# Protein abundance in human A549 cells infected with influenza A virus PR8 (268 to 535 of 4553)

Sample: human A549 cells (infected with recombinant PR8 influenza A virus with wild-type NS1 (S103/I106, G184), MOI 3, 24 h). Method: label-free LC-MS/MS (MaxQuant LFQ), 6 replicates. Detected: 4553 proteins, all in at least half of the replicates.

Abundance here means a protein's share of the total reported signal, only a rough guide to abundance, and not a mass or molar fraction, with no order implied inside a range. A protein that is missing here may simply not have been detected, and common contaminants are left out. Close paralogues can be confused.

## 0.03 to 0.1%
  ACAT1 [P24752]
  ACTR1A [P61163]
  AHSA1 [O95433]
  AIFM1 [O95831]
  AKR1A1 [P14550]
  ALDH2 [P05091]
  ANXA11 [P50995]
  ANXA3 [P12429]
  APRT [P07741]
  ARCN1 [P48444]
  ARHGDIA [P52565]
  ARPC2 [O15144]
  ASNS [P08243]
  ASPH [Q12797]
  ATP1A1 [P05023]
  BANF1 [O75531]
  BCAP31 [P51572]
  BZW1 [Q7L1Q6]
  C1QBP [Q07021]
  CACYBP [Q9HB71]
  CALD1 [Q05682]
  CALU [O43852]
  CAPN2 [P17655]
  CAVIN1 [Q6NZI2]
  CBR1 [P16152]
  CD44 [P16070]
  CKAP4 [Q07065]
  CLIC1 [O00299]
  CNDP2 [Q96KP4]
  COPB1 [P53618]
  COPB2 [P35606]
  COPG1 [Q9Y678]
  CORO1C [Q9ULV4]
  COTL1 [Q14019]
  COX4I1 [P13073]
  COX5B [P10606]
  CRIP1 [P50238]
  CRYZ [Q08257]
  CS [O75390]
  CSE1L [P55060]
  CTPS1 [P17812]
  CTTN [Q14247]
  CYCS [P99999]
  DBI [P07108]
  DDB1 [Q16531]
  DDX1 [Q92499]
  DDX39B [Q13838]
  DDX46 [Q7L014]
  DDX6 [P26196]
  DNAJA1 [P31689]
  DSTN [P60981]
  ECH1 [Q13011]
  EEF1B2 [P24534]
  EFHD2 [Q96C19]
  EFTUD2 [Q15029]
  EHD1 [Q9H4M9]
  EIF2S1 [P05198]
  EIF2S2 [P20042]
  EIF2S3/EIF2S3B [P41091]
  EIF3B [P55884]
  EIF3C/EIF3CL [Q99613]
  EIF3F [O00303]
  EIF3L [Q9Y262]
  EIF4G1 [Q04637]
  EIF4G2 [P78344]
  EPHX1 [P07099]
  ERH [P84090]
  ETF1 [P62495]
  ETFB [P38117]
  FABP5 [Q01469]
  FARSB [Q9NSD9]
  FKBP3 [Q00688]
  FUBP1 [Q96AE4]
  G3BP1 [Q13283]
  GARS1 [P41250]
  GART [P22102]
  GFPT1 [Q06210]
  GLRX3 [O76003]
  GLUD1 [P00367]
  GMPS [P49915]
  GOT2 [P00505]
  GSPT1 [P15170]
  GSTO1 [P78417]
  H2AZ1/H2AZ2 [P0C0S5]
  H3-7 [Q5TEC6]
  HACD3 [Q9P035]
  HDGF [P51858]
  HDLBP [Q00341]
  HINT1 [P49773]
  HNRNPA0 [Q13151]
  HNRNPAB [Q99729]
  HNRNPD [Q14103]
  HNRNPDL [O14979]
  HNRNPF [P52597]
  HNRNPH1 [P31943]
  HNRNPR [O43390]
  HNRNPUL1 [Q9BUJ2]
  HP1BP3 [Q5SSJ5]
  HPRT1 [P00492]
  HSD17B10 [Q99714]
  HSPA2 [P54652]
  HUWE1 [Q7Z6Z7]
  IFIT2 [P09913]
  IGF2BP1 [Q9NZI8]
  IPO5 [O00410]
  IPO7 [O95373]
  ITGB1 [P05556]
  KARS1 [Q15046]
  KHDRBS1 [Q07666]
  KHSRP [Q92945]
  KIF5B [P33176]
  KPNA2 [P52292]
  KTN1 [Q86UP2]
  LAP3 [P28838]
  LARS1 [Q9P2J5]
  LGALS1 [P09382]
  LRRC59 [Q96AG4]
  LTA4H [P09960]
  MACROH2A1 [O75367]
  MAPRE1 [Q15691]
  MAT2A [P31153]
  MCM2 [P49736]
  MCM3 [P25205]
  MCM4 [P33991]
  MCM5 [P33992]
  MCM6 [Q14566]
  MCM7 [P33993]
  MDH1 [P40925]
  MISP [Q8IVT2]
  MVP [Q14764]
  MYBBP1A [Q9BQG0]
  MYO1B [O43795]
  NAA15 [Q9BXJ9]
  NACA [Q13765]
  NAP1L1 [P55209]
  NAP1L4 [Q99733]
  NARS1 [O43776]
  NOLC1 [Q14978]
  NOP2 [P46087]
  NOP56 [O00567]
  NOP58 [Q9Y2X3]
  NPC1 [O15118]
  NSFL1C [Q9UNZ2]
  NUDC [Q9Y266]
  NUMA1 [Q14980]
  OLA1 [Q9NTK5]
  PAFAH1B1 [P43034]
  PAFAH1B3 [Q15102]
  PAICS [P22234]
  PARK7 [Q99497]
  PCBD1 [P61457]
  PCBP1 [Q15365]
  PCNA [P12004]
  PDCD5 [O14737]
  PDLIM5 [Q96HC4]
  PDXK [O00764]
  PFAS [O15067]
  PLIN3 [O60664]
  PNP [P00491]
  POR [P16435]
  PRDX4 [Q13162]
  PRDX5 [P30044]
  PRKCSH [P14314]
  PRPS1 [P60891]
  PSAP [P07602]
  PSAT1 [Q9Y617]
  PSMA1 [P25786]
  PSMA2 [P25787]
  PSMA3 [P25788]
  PSMA5 [P28066]
  PSMA6 [P60900]
  PSMB1 [P20618]
  PSMB5 [P28074]
  PSMC1 [P62191]
  PSMC2 [P35998]
  PSMC4 [P43686]
  PSMC5 [P62195]
  PSMD1 [Q99460]
  PSMD12 [O00232]
  PSMD13 [Q9UNM6]
  PSMD3 [O43242]
  PSMD6 [Q15008]
  PSME2 [Q9UL46]
  PSME3 [P61289]
  PYGL [P06737]
  QARS1 [P47897]
  RAB10 [P61026]
  RAB11B [Q15907]
  RANBP2 [P49792]
  RBBP7 [Q16576]
  RBM14 [Q96PK6]
  RDX [P35241]
  RPL11 [P62913]
  RPL14 [P50914]
  RPL18A [Q02543]
  RPL23 [P62829]
  RPL27 [P61353]
  RPL27A [P46776]
  RPL28 [P46779]
  RPL31 [P62899]
  RPL32 [P62910]
  RPL35 [P42766]
  RPL36 [Q9Y3U8]
  RPL38 [P63173]
  RPL9 [P32969]
  RPLP2 [P05387]
  RPS12 [P25398]
  RPS23 [P62266]
  RPS28 [P62857]
  RPS8 [P62241]
  RRBP1 [Q9P2E9]
  RSL1D1 [O76021]
  RTCB [Q9Y3I0]
  RUVBL1 [Q9Y265]
  S100A10 [P60903]
  S100A11 [P31949]
  SAE1 [Q9UBE0]
  SEPTIN2 [Q15019]
  SERBP1 [Q8NC51]
  SERPINB1 [P30740]
  SET [Q01105]
  SF3A1 [Q15459]
  SF3B1 [O75533]
  SF3B2 [Q13435]
  SF3B3 [Q15393]
  SFN [P31947]
  SHMT2 [P34897]
  SLC25A3 [Q00325]
  SMC4 [Q9NTJ3]
  SPAG9 [O60271]
  SRSF1 [Q07955]
  SRSF2 [Q01130]
  SRSF6 [Q13247]
  SSB [P05455]
  SSBP1 [Q04837]
  SSRP1 [Q08945]
  STRAP [Q9Y3F4]
  SUPT16H [Q9Y5B9]
  TAF15 [Q92804]
  TARS1 [P26639]
  TBCA [O75347]
  TBCB [Q99426]
  TFRC [P02786]
  TGFBI [Q15582]
  TJP1 [Q07157]
  TMED10 [P49755]
  TMPO [P42166]
  TMSB10 [P63313]
  TOM1L1 [O75674]
  TOP1 [P11387]
  TOP2A [P11388]
  TP53I3 [Q53FA7]
  TPM2 [P07951]
  TPR [P12270]
  TRAP1 [Q12931]
  TRIM28 [Q13263]
  TWF1 [Q12792]
  TXNDC5 [Q8NBS9]
  UBA2 [Q9UBT2]
  UGP2 [Q16851]
  UQCRC2 [P22695]
  USP5 [P45974]
  VDAC1 [P21796]
  VDAC2 [P45880]
  VPS35 [Q96QK1]
  XPO1 [O14980]
  YWHAB [P31946]
  YWHAH [Q04917]